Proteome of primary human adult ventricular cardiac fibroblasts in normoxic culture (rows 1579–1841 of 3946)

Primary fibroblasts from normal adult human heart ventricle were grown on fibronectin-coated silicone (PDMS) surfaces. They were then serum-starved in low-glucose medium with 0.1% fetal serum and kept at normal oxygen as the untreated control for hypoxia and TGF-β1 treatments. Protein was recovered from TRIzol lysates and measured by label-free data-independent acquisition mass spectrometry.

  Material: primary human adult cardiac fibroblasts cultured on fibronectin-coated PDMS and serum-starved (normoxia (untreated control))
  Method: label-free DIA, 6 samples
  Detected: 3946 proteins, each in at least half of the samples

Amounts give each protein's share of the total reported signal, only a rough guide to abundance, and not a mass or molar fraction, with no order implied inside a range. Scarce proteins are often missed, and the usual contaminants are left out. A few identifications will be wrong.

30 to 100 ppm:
gene,protein
ABCF1,ATP-binding cassette sub-family F member 1
ABHD12,Lysophosphatidylserine lipase ABHD12
ABI1,Abl interactor 1
ABRACL,Costars family protein ABRACL
ACSL4,Long-chain-fatty-acid--CoA ligase 4
ADAM10,Disintegrin and metalloproteinase domain-containing protein 10
ADAM9,Disintegrin and metalloproteinase domain-containing protein 9
ADISSP,Adipose-secreted signaling protein
AGA,N(4)-(beta-N-acetylglucosaminyl)-L-asparaginase
AGK,"Acylglycerol kinase, mitochondrial"
AGPAT1,1-acyl-sn-glycerol-3-phosphate acyltransferase alpha
AGRN,Agrin
ALDH1L1/ALDH1L2,Cytosolic 10-formyltetrahydrofolate dehydrogenase
ALG5,Dolichyl-phosphate beta-glucosyltransferase
AP2A2,AP-2 complex subunit alpha-2
API5,Apoptosis inhibitor 5
APOO,MICOS complex subunit MIC26
ARF5,ADP-ribosylation factor 5
ATAD1,Outer mitochondrial transmembrane helix translocase
ATP2A2,Sarcoplasmic/endoplasmic reticulum calcium ATPase 2
ATP2B1,Plasma membrane calcium-transporting ATPase 1
ATP6V0A1,V-type proton ATPase 116 kDa subunit a 1
ATP6V0D2,V-type proton ATPase subunit d 2
B4GALT1,"Beta-1,4-galactosyltransferase 1"
BCL2L13,Bcl-2-like protein 13
BDH2,Dehydrogenase/reductase SDR family member 6
BOLA2,BolA-like protein 2
BPNT2,"Golgi-resident adenosine 3',5'-bisphosphate 3'-phosphatase"
BUD31,Protein BUD31 homolog
CAMK2G,Calcium/calmodulin-dependent protein kinase type II subunit gamma
CAPG,Macrophage-capping protein
CARHSP1,Calcium-regulated heat-stable protein 1
CCDC47,PAT complex subunit CCDC47
CCDC80,Coiled-coil domain-containing protein 80
CCNY,Cyclin-Y
CHMP1A,Charged multivesicular body protein 1a
CHMP3,Charged multivesicular body protein 3
CHORDC1,Cysteine and histidine-rich domain-containing protein 1
CISD2,CDGSH iron-sulfur domain-containing protein 2
CLNS1A,Methylosome subunit pICln
CLPTM1,Putative lipid scramblase CLPTM1
CLPTM1L,Lipid scramblase CLPTM1L
CNBP,CCHC-type zinc finger nucleic acid binding protein
CNTNAP1,Contactin-associated protein 1
COPS7A,COP9 signalosome complex subunit 7a
COPS8,COP9 signalosome complex subunit 8
CPSF7,Cleavage and polyadenylation specificity factor subunit 7
CSNK1A1,Casein kinase I isoform alpha
CSNK2A2,Casein kinase II subunit alpha'
CST3,Cystatin-C
CSTF2,Cleavage stimulation factor subunit 2
CSTF3,Cleavage stimulation factor subunit 3
CUL2,Cullin-2
CXCL12,Stromal cell-derived factor 1
CYP51A1,Lanosterol 14-alpha demethylase
CZIB,CXXC motif containing zinc binding protein
DCTN4,Dynactin subunit 4
DDR2,Discoidin domain-containing receptor 2
DDRGK1,DDRGK domain-containing protein 1
DEPTOR,DEP domain-containing mTOR-interacting protein
DHCR24,Delta(24)-sterol reductase
DKC1,H/ACA ribonucleoprotein complex subunit DKC1
DLG1,Disks large homolog 1
DNAJA3,"DnaJ homolog subfamily A member 3, mitochondrial"
DNAJC11,DnaJ homolog subfamily C member 11
DNAJC8,DnaJ homolog subfamily C member 8
DNPEP,Aspartyl aminopeptidase
DPP9,Dipeptidyl peptidase 9
DRG1,Developmentally-regulated GTP-binding protein 1
DTYMK,Thymidylate kinase
DUSP3,Dual specificity protein phosphatase 3
DYNC1LI1,Cytoplasmic dynein 1 light intermediate chain 1
EHD3,EH domain-containing protein 3
EIF1,Eukaryotic translation initiation factor 1
EIF1B/EIF1,Eukaryotic translation initiation factor 1b
EIF2B3,Translation initiation factor eIF2B subunit gamma
EIF3F,Eukaryotic translation initiation factor 3 subunit F
EML4,Echinoderm microtubule-associated protein-like 4
EPHA2,Ephrin type-A receptor 2
EPN1,Epsin-1
EPPK1/PLEC,Epiplakin
EPS8L2,Epidermal growth factor receptor kinase substrate 8-like protein 2
ERH,Enhancer of rudimentary homolog
ERLIN1,Erlin-1
EXOC2,Exocyst complex component 2
EXOC5,Exocyst complex component 5
FAH,Fumarylacetoacetase
FAM162A,Protein FAM162A
FHL3,Four and a half LIM domains protein 3
FUNDC2,FUN14 domain-containing protein 2
G3BP2,Ras GTPase-activating protein-binding protein 2
GALNT1,Polypeptide N-acetylgalactosaminyltransferase 1
GAR1,H/ACA ribonucleoprotein complex subunit 1
GART,Trifunctional purine biosynthetic protein adenosine-3
GJA1,Gap junction alpha-1 protein
GMPPA,Mannose-1-phosphate guanylyltransferase regulatory subunit alpha
GNA14/GNA11,Guanine nucleotide-binding protein subunit alpha-14
GNG12,Guanine nucleotide-binding protein G(I)/G(S)/G(O) subunit gamma-12
GNL3,Guanine nucleotide-binding protein-like 3
GOPC,Golgi-associated PDZ and coiled-coil motif-containing protein
GPAA1,GPI-anchor transamidase component GPAA1
GRB2,Growth factor receptor-bound protein 2
GREM1,Gremlin-1
GSPT1/GSPT2,Eukaryotic peptide chain release factor GTP-binding subunit ERF3A
HDHD2,Haloacid dehalogenase-like hydrolase domain-containing protein 2
HMGB2,High mobility group protein B2
HMGCS1,"Hydroxymethylglutaryl-CoA synthase, cytoplasmic"
HMOX2,Heme oxygenase 2
HRAS,GTPase HRas
HSPA13,Heat shock 70 kDa protein 13
HYCC1,Hyccin
IDE,Insulin-degrading enzyme
IGF2BP1,Insulin-like growth factor 2 mRNA-binding protein 1
IGF2BP2,Insulin-like growth factor 2 mRNA-binding protein 2
IGFBP3,Insulin-like growth factor-binding protein 3
ILVBL,2-hydroxyacyl-CoA lyase 2
IPO7,Importin-7
IST1,IST1 homolog
JPT2,Jupiter microtubule associated homolog 2
KANK2,KN motif and ankyrin repeat domain-containing protein 2
KDSR,3-ketodihydrosphingosine reductase
KHDRBS3,"KH domain-containing, RNA-binding, signal transduction-associated protein 3"
KPNA6,Importin subunit alpha-7
KRT8,"Keratin, type II cytoskeletal 8"
LACTB,"Serine beta-lactamase-like protein LACTB, mitochondrial"
LAMTOR3,Ragulator complex protein LAMTOR3
LGALS7,Galectin-7
LUM,Lumican
MAN2B2,Epididymis-specific alpha-mannosidase
MARS1,"Methionine--tRNA ligase, cytoplasmic"
MAVS,Mitochondrial antiviral-signaling protein
MBOAT7,Membrane-bound acylglycerophosphatidylinositol O-acyltransferase MBOAT7
MCAM,Cell surface glycoprotein MUC18
MOB4,MOB-like protein phocein
MPST,3-mercaptopyruvate sulfurtransferase
MRPL19,Large ribosomal subunit protein bL19m
MRPL24,Large ribosomal subunit protein uL24m
MSMO1,Methylsterol monooxygenase 1
MTHFD2,"Bifunctional methylenetetrahydrofolate dehydrogenase/cyclohydrolase, mitochondrial"
MYG1,MYG1 exonuclease
MYO3B,Myosin-IIIb
NAA50,N-alpha-acetyltransferase 50
NAE1,NEDD8-activating enzyme E1 regulatory subunit
NAGLU,Alpha-N-acetylglucosaminidase
NCK1,SH2/SH3 adapter protein NCK1
NDUFB11,"NADH dehydrogenase [ubiquinone] 1 beta subcomplex subunit 11, mitochondrial"
NDUFB3,NADH dehydrogenase [ubiquinone] 1 beta subcomplex subunit 3
NDUFB4,NADH dehydrogenase [ubiquinone] 1 beta subcomplex subunit 4
NOP56,Nucleolar protein 56
NRBP1,Nuclear receptor-binding protein
NRP1,Neuropilin-1
NUDT4,Diphosphoinositol polyphosphate phosphohydrolase 2
NUMB,Protein numb homolog
OGDH,2-oxoglutarate dehydrogenase complex component E1
OSBP,Oxysterol-binding protein 1
OXCT1,"Succinyl-CoA:3-ketoacid coenzyme A transferase 1, mitochondrial"
PCYT2,Ethanolamine-phosphate cytidylyltransferase
PDCD11,Protein RRP5 homolog
PFDN2,Prefoldin subunit 2
PGM2L1,"Glucose 1,6-bisphosphate synthase"
PI4K2A,Phosphatidylinositol 4-kinase type 2-alpha
PIGK,GPI-anchor transamidase
PITHD1,PITH domain-containing protein 1
PITPNA,Phosphatidylinositol transfer protein alpha isoform
PLXNB2,Plexin-B2
PODXL,Podocalyxin
POGLUT1,Protein O-glucosyltransferase 1
POGLUT3,Protein O-glucosyltransferase 3
PPIL1,Peptidyl-prolyl cis-trans isomerase-like 1
PPP1R14B,Protein phosphatase 1 regulatory subunit 14B
PPP2R5C/PPP2R5D,Serine/threonine-protein phosphatase 2A 56 kDa regulatory subunit gamma isoform
PPT1,Palmitoyl-protein thioesterase 1
PPT2,Lysosomal thioesterase PPT2
PRELP,Prolargin
PRKG1,cGMP-dependent protein kinase 1
PRXL2A,Peroxiredoxin-like 2A
PSPC1,Paraspeckle component 1
PTPN11,Tyrosine-protein phosphatase non-receptor type 11
PTX3,Pentraxin-related protein PTX3
PXDN,Peroxidasin homolog
PXN,Paxillin
PYGL,"Glycogen phosphorylase, liver form"
RAB11FIP5,Rab11 family-interacting protein 5
RAB4A,Ras-related protein Rab-4A
RANGAP1,Ran GTPase-activating protein 1
RAP2B,Ras-related protein Rap-2b
RBM15B,Putative RNA-binding protein 15B
RBPMS,RNA-binding protein with multiple splicing
RBX1,E3 ubiquitin-protein ligase RBX1
RCC2,Protein RCC2
RETSAT,"All-trans-retinol 13,14-reductase"
RIC8A,Chaperone Ric-8A
RMDN3,Regulator of microtubule dynamics protein 3
ROCK1,Rho-associated protein kinase 1
S100A13,Protein S100-A13
SAE1,SUMO-activating enzyme subunit 1
SDF4,45 kDa calcium-binding protein
SEC61G,Protein transport protein Sec61 subunit gamma
SEL1L,Protein sel-1 homolog 1
SELENBP1,Methanethiol oxidase
SEPHS1,"Selenide, water dikinase 1"
SERPINB9,Serpin B9
SHFL,Shiftless antiviral inhibitor of ribosomal frameshifting protein
SKIC8,Superkiller complex protein 8
SLC30A9,"Proton-coupled zinc antiporter SLC30A9, mitochondrial"
SLC31A1,High affinity copper uptake protein 1
SLC7A5,Large neutral amino acids transporter small subunit 1
SLIRP,"SRA stem-loop-interacting RNA-binding protein, mitochondrial"
SNRPB2,U2 small nuclear ribonucleoprotein B''
SNU13,NHP2-like protein 1
SPAG9,C-Jun-amino-terminal kinase-interacting protein 4
SPECC1L,Cytospin-A
SQSTM1,Sequestosome-1
SRP54,Signal recognition particle subunit SRP54
SRP9,Signal recognition particle 9 kDa protein
SRPRA,Signal recognition particle receptor subunit alpha
SRRM2,Serine/arginine repetitive matrix protein 2
SRSF10,Serine/arginine-rich splicing factor 10
STAU1,Double-stranded RNA-binding protein Staufen homolog 1
STIM1,Stromal interaction molecule 1
STK25/STK24,Serine/threonine-protein kinase 25
STK3,Serine/threonine-protein kinase 3
STRN3,Striatin-3
STX4,Syntaxin-4
STX5,Syntaxin-5
SUMO1,Small ubiquitin-related modifier 1
SWAP70,Switch-associated protein 70
TBC1D13,TBC1 domain family member 13
TBCEL,Tubulin-specific chaperone cofactor E-like protein
TCIRG1,V-type proton ATPase 116 kDa subunit a 3
TGFB1I1,Transforming growth factor beta-1-induced transcript 1 protein
TIMM44,Mitochondrial import inner membrane translocase subunit TIM44
TIMM50,Mitochondrial import inner membrane translocase subunit TIM50
TM9SF2,Transmembrane 9 superfamily member 2
TMED1,Transmembrane emp24 domain-containing protein 1
TMTC3,Protein O-mannosyl-transferase TMTC3
TOMM40,Mitochondrial import receptor subunit TOM40 homolog
TPR,Nucleoprotein TPR
TRA2A,Transformer-2 protein homolog alpha
TRAPPC3,Trafficking protein particle complex subunit 3
TRIOBP,TRIO and F-actin-binding protein
TRIP10,Cdc42-interacting protein 4
TSPAN3,Tetraspanin-3
TSPO,Translocator protein
TTC1,Tetratricopeptide repeat protein 1
TUBG1,Tubulin gamma-1 chain
TXNIP,Thioredoxin-interacting protein
UBA5,Ubiquitin-like modifier-activating enzyme 5
UBE2H,Ubiquitin-conjugating enzyme E2 H
UBE2Z,Ubiquitin-conjugating enzyme E2 Z
UBFD1,Ubiquitin domain-containing protein UBFD1
UBQLN1,Ubiquilin-1
UPF1,Regulator of nonsense transcripts 1
UQCRFS1,"Cytochrome b-c1 complex subunit Rieske, mitochondrial"
VBP1,Prefoldin subunit 3
VPS26B,Vacuolar protein sorting-associated protein 26B
VPS28,Vacuolar protein sorting-associated protein 28 homolog
WBP2,WW domain-binding protein 2
WDR77,Methylosome protein WDR77
YIF1B,Protein YIF1B
YTHDF3,YTH domain-containing family protein 3
ZC3H15,Zinc finger CCCH domain-containing protein 15
ZNF207,BUB3-interacting and GLEBS motif-containing protein ZNF207